## WDR1 – WD repeat domain 1 in Macaca fascicularis [A0A2K5W8F0]

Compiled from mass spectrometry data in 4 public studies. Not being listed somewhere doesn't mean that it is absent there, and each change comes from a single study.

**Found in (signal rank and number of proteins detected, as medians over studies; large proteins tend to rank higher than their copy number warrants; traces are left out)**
  spinal cord  #130 of 5200 (1 study)
  cerebral cortex  #170 of 5300 (1 study)
  liver  #360 of 4300 (1 study)
  sperm  #940 of 1500 (1 study)

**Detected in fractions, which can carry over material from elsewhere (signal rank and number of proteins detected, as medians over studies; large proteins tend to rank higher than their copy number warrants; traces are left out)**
  cerebral cortex, synaptosomes  #170 of 7900 (1 study)